## Zea mays ZEAMMB73_Zm00001d024633, Monodehydroascorbate reductase 5 mitochondrial

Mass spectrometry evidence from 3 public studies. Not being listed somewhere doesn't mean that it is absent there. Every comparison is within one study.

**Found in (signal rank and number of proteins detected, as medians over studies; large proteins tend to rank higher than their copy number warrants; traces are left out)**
leaf — no. 620 of 1700 (1 study)
callus — no. 820 of 1400 (1 study)
root — no. 1400 of 2200 (1 study)

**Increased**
callus induced in culture from mature zygotic embryos of maize Tuxpeño VS-535 vs mature zygotic embryos of maize Tuxpeño VS-535; callus induced from mature embryo (one month) vs mature embryo: quantified only in Callus from mature (n=3)